**Macaca mulatta COL14A1 (Collagen alpha-1(XIV) chain)**

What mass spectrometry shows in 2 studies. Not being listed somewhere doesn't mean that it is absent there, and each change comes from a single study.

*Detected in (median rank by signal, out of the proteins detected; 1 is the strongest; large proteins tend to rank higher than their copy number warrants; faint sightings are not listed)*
ovary: rank 37 of 4400 (1 study)
fallopian tube: rank 90 of 6400 (1 study)
carotid artery: rank 180 of 4500 (1 study)
femoral vein: rank 190 of 3300 (1 study)

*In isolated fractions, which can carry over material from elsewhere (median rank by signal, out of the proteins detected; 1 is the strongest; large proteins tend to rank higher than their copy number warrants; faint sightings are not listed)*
amniotic fluid, depleted of abundant proteins: rank 210 of 1300 (1 study)

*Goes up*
albumin-depleted amniotic fluid from pregnant rhesus macaques | gestation day 135 vs day 85 | 1.7× (n=7)